# ROHU_021882 Cytochrome b-c1 complex subunit mitochondrial in Labeo rohita

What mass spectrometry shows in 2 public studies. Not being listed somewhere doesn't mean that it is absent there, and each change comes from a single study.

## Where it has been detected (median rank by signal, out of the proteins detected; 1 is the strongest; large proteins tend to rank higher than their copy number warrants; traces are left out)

kidney (Labeo rohita with Edwardsiella tarda) [#130 of 660 (1 study)]
kidney [#170 of 820 (1 study)]
intestine [#350 of 2000 (1 study)]